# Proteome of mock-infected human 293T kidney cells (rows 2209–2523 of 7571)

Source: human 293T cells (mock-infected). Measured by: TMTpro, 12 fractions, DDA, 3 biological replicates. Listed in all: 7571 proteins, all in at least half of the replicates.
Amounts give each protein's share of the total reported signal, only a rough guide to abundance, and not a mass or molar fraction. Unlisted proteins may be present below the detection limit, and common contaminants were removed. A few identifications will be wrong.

2209. ANAPC5 | 74 ppm
2210. CBFB | 74 ppm
2211. NUP35 | 74 ppm
2212. VIRMA | 74 ppm
2213. LSG1 | 74 ppm
2214. DDX51 | 74 ppm
2215. CWC27 | 74 ppm
2216. LACTB2 | 74 ppm
2217. SFXN3 | 74 ppm
2218. GNA13 | 74 ppm
2219. DHRS7 | 74 ppm
2220. TOX4 | 74 ppm
2221. ALDOC | 74 ppm
2222. AARSD1 | 73 ppm
2223. ME1 | 73 ppm
2224. SMARCAD1 | 73 ppm
2225. ERCC6L | 73 ppm
2226. NELFE | 73 ppm
2227. SLC35A4 | 73 ppm
2228. CAPN2 | 73 ppm
2229. SNX12 | 73 ppm
2230. MRPL10 | 73 ppm
2231. MGA | 73 ppm
2232. SDHC | 73 ppm
2233. LCLAT1 | 73 ppm
2234. EHMT1 | 73 ppm
2235. FDX1 | 73 ppm
2236. RETSAT | 73 ppm
2237. MSMO1 | 73 ppm
2238. EFHD2 | 73 ppm
2239. COPE | 73 ppm
2240. STX12 | 73 ppm
2241. AKAP13 | 73 ppm
2242. NHLRC2 | 73 ppm
2243. ECHDC1 | 73 ppm
2244. CD47 | 73 ppm
2245. ICAM1 | 73 ppm
2246. DLG1 | 72 ppm
2247. ATXN2 | 72 ppm
2248. TATDN1 | 72 ppm
2249. KIF21A | 72 ppm
2250. NBAS | 72 ppm
2251. ARF6 | 72 ppm
2252. SEC62 | 72 ppm
2253. SCARB1 | 72 ppm
2254. RAP1A | 72 ppm
2255. ROCK1 | 72 ppm
2256. ZPR1 | 72 ppm
2257. FASTKD2 | 72 ppm
2258. PPP2R5D | 72 ppm
2259. SCAF11 | 72 ppm
2260. TES | 72 ppm
2261. TMTC3 | 72 ppm
2262. TPM4 | 71 ppm
2263. RPRD1A | 71 ppm
2264. PPP2CA | 71 ppm
2265. MAVS | 71 ppm
2266. PKP2 | 71 ppm
2267. AGFG1 | 71 ppm
2268. UBA3 | 71 ppm
2269. POFUT1 | 71 ppm
2270. TRNT1 | 71 ppm
2271. ESCO1 | 71 ppm
2272. ZMAT2 | 71 ppm
2273. PNPO | 71 ppm
2274. QRSL1 | 71 ppm
2275. FDXR | 71 ppm
2276. CIAO1 | 71 ppm
2277. NDUFA8 | 71 ppm
2278. SAAL1 | 71 ppm
2279. CLTB | 71 ppm
2280. UCHL3 | 71 ppm
2281. ZNF207 | 71 ppm
2282. GOSR1 | 71 ppm
2283. GNAI3 | 71 ppm
2284. FAH | 71 ppm
2285. PLXNB2 | 71 ppm
2286. HMGCL | 71 ppm
2287. NDUFB6 | 70 ppm
2288. ASH2L | 70 ppm
2289. INTS1 | 70 ppm
2290. YKT6 | 70 ppm
2291. GDI1 | 70 ppm
2292. CPVL | 70 ppm
2293. TBCB | 70 ppm
2294. CDC123 | 70 ppm
2295. COPZ1 | 70 ppm
2296. EXOSC5 | 70 ppm
2297. PUS1 | 70 ppm
2298. WNK1 | 70 ppm
2299. GNPTAB | 70 ppm
2300. LGALS3 | 70 ppm
2301. RBM6 | 70 ppm
2302. CAPZA2 | 69 ppm
2303. HGH1 | 69 ppm
2304. RTF2 | 69 ppm
2305. MRPS10 | 69 ppm
2306. PVR | 69 ppm
2307. KIF22 | 69 ppm
2308. QKI | 69 ppm
2309. SRBD1 | 69 ppm
2310. PPT1 | 69 ppm
2311. DCAF7 | 69 ppm
2312. CCDC12 | 69 ppm
2313. PSME3IP1 | 69 ppm
2314. IPO11 | 69 ppm
2315. IMP3 | 69 ppm
2316. PLK1 | 69 ppm
2317. NIF3L1 | 69 ppm
2318. EPS15L1 | 69 ppm
2319. MAP1S | 69 ppm
2320. BCKDHA | 68 ppm
2321. WDR6 | 68 ppm
2322. PAWR | 68 ppm
2323. EED | 68 ppm
2324. DIABLO | 68 ppm
2325. UTP25 | 68 ppm
2326. GGCX | 68 ppm
2327. NF1 | 68 ppm
2328. RBBP5 | 68 ppm
2329. FASTKD5 | 68 ppm
2330. PARD3 | 68 ppm
2331. MAP1A | 68 ppm
2332. NAE1 | 67 ppm
2333. TMEM192 | 67 ppm
2334. FOXRED1 | 67 ppm
2335. TLE3 | 67 ppm
2336. YJU2 | 67 ppm
2337. COQ8A | 67 ppm
2338. PITHD1 | 67 ppm
2339. ARFGAP3 | 67 ppm
2340. MIA2 | 67 ppm
2341. SC5D | 67 ppm
2342. MRRF | 67 ppm
2343. PMVK | 67 ppm
2344. SEC61A1 | 67 ppm
2345. SUMF2 | 67 ppm
2346. FANCD2 | 67 ppm
2347. PRXL2A | 67 ppm
2348. LACTB | 67 ppm
2349. SLC39A14 | 66 ppm
2350. NSD3 | 66 ppm
2351. OXSR1 | 66 ppm
2352. BANF1 | 66 ppm
2353. FARP1 | 66 ppm
2354. PDPR | 66 ppm
2355. STX7 | 66 ppm
2356. TXNL4A | 66 ppm
2357. THEM6 | 66 ppm
2358. MAPK14 | 66 ppm
2359. MORF4L2 | 66 ppm
2360. IRGQ | 66 ppm
2361. HPF1 | 66 ppm
2362. BABAM2 | 66 ppm
2363. MRPL58 | 66 ppm
2364. DYNLRB1 | 66 ppm
2365. PIK3C2A | 66 ppm
2366. LAMTOR2 | 66 ppm
2367. GGCT | 66 ppm
2368. FUNDC2 | 66 ppm
2369. ERAP1 | 66 ppm
2370. RHOT1 | 66 ppm
2371. GINS3 | 66 ppm
2372. SLC7A5 | 65 ppm
2373. STAG1 | 65 ppm
2374. TRMT1 | 65 ppm
2375. UTP23 | 65 ppm
2376. ANKLE2 | 65 ppm
2377. TYMS | 65 ppm
2378. HTATIP2 | 65 ppm
2379. RSU1 | 65 ppm
2380. BAIAP2 | 65 ppm
2381. TRIM24 | 65 ppm
2382. C11orf98 | 65 ppm
2383. NLE1 | 65 ppm
2384. PDCD4 | 65 ppm
2385. UBL4A | 65 ppm
2386. LSM12 | 65 ppm
2387. TOMM22 | 65 ppm
2388. GNA11 | 65 ppm
2389. NUSAP1 | 65 ppm
2390. DDX49 | 65 ppm
2391. TTC38 | 65 ppm
2392. TMEM30A | 65 ppm
2393. GUSB | 65 ppm
2394. LIPA | 64 ppm
2395. NDUFC2 | 64 ppm
2396. AKAP8 | 64 ppm
2397. ISY1 | 64 ppm
2398. SSR1 | 64 ppm
2399. UBE2C | 64 ppm
2400. PPP4C | 64 ppm
2401. NTMT1 | 64 ppm
2402. CDCA8 | 64 ppm
2403. HIRIP3 | 64 ppm
2404. ERAL1 | 64 ppm
2405. MICU1 | 64 ppm
2406. PLCG1 | 64 ppm
2407. GTF2F1 | 64 ppm
2408. NDUFV2 | 64 ppm
2409. TBC1D13 | 64 ppm
2410. HSPA14 | 64 ppm
2411. NDRG1 | 63 ppm
2412. CDC40 | 63 ppm
2413. ZNF512 | 63 ppm
2414. GALK1 | 63 ppm
2415. H1-2 | 63 ppm
2416. DICER1 | 63 ppm
2417. GSTM2 | 63 ppm
2418. LIN28B | 63 ppm
2419. LTV1 | 63 ppm
2420. POLR2G | 63 ppm
2421. CEP350 | 63 ppm
2422. NPC1 | 63 ppm
2423. TMEM126A | 63 ppm
2424. CHD1L | 63 ppm
2425. NARS2 | 62 ppm
2426. ELP3 | 62 ppm
2427. HACL1 | 62 ppm
2428. INTS3 | 62 ppm
2429. SPTLC2 | 62 ppm
2430. MAP2K1 | 62 ppm
2431. CAMK2D | 62 ppm
2432. MRPS33 | 62 ppm
2433. PTK7 | 62 ppm
2434. CYBA | 62 ppm
2435. GLB1 | 62 ppm
2436. PIR | 62 ppm
2437. NAPG | 62 ppm
2438. KPNA6 | 62 ppm
2439. PLBD2 | 62 ppm
2440. GPT2 | 62 ppm
2441. MRPL22 | 61 ppm
2442. GMPPB | 61 ppm
2443. NFU1 | 61 ppm
2444. DBT | 61 ppm
2445. SKIC2 | 61 ppm
2446. NDUFS4 | 61 ppm
2447. NPM3 | 61 ppm
2448. EBP | 61 ppm
2449. RP2 | 61 ppm
2450. GOLGA3 | 61 ppm
2451. EIF2B5 | 61 ppm
2452. FKBP9 | 61 ppm
2453. ACBD5 | 61 ppm
2454. ISCU | 61 ppm
2455. SUZ12 | 61 ppm
2456. EPHA2 | 61 ppm
2457. CLNS1A | 61 ppm
2458. MON2 | 61 ppm
2459. MAN1A1 | 61 ppm
2460. HDDC3 | 61 ppm
2461. HLTF | 61 ppm
2462. PRKRA | 61 ppm
2463. VPS29 | 60 ppm
2464. AKAP9 | 60 ppm
2465. HNRNPCL1 | 60 ppm
2466. IRF2BP2 | 60 ppm
2467. DDAH1 | 60 ppm
2468. PUM1 | 60 ppm
2469. BCS1L | 60 ppm
2470. LAMP1 | 60 ppm
2471. NUCB2 | 60 ppm
2472. USP48 | 60 ppm
2473. BCAT1 | 60 ppm
2474. SCAMP1 | 60 ppm
2475. ORC3 | 60 ppm
2476. CIT | 60 ppm
2477. TCF20 | 60 ppm
2478. SFXN4 | 60 ppm
2479. PLAA | 60 ppm
2480. HEXIM1 | 60 ppm
2481. MTPN | 60 ppm
2482. SMARCD2 | 60 ppm
2483. GINS4 | 60 ppm
2484. TFB1M | 60 ppm
2485. FNTA | 60 ppm
2486. ATPAF1 | 60 ppm
2487. SMAD4 | 60 ppm
2488. FBXO22 | 60 ppm
2489. ERCC3 | 59 ppm
2490. MRPS2 | 59 ppm
2491. LYPLA2 | 59 ppm
2492. GABARAP | 59 ppm
2493. CUL5 | 59 ppm
2494. LAMTOR3 | 59 ppm
2495. CASP3 | 59 ppm
2496. NUDCD2 | 59 ppm
2497. SNX17 | 59 ppm
2498. ARFGEF2 | 59 ppm
2499. SAP30BP | 59 ppm
2500. SCAMP3 | 59 ppm
2501. PACSIN3 | 59 ppm
2502. GPRIN1 | 59 ppm
2503. STX5 | 58 ppm
2504. CD63 | 58 ppm
2505. POLE | 58 ppm
2506. UBE2V2 | 58 ppm
2507. NOP9 | 58 ppm
2508. ORC5 | 58 ppm
2509. THOC6 | 58 ppm
2510. POLR1F | 58 ppm
2511. DHX57 | 58 ppm
2512. SDF2L1 | 58 ppm
2513. USP22 | 58 ppm
2514. PLEKHA5 | 58 ppm
2515. RABEP1 | 58 ppm
2516. H2AX | 58 ppm
2517. TACC3 | 58 ppm
2518. DNAAF10 | 58 ppm
2519. OTULIN | 58 ppm
2520. CNNM3 | 58 ppm
2521. MFF | 58 ppm
2522. SHTN1 | 58 ppm
2523. EXOSC8 | 58 ppm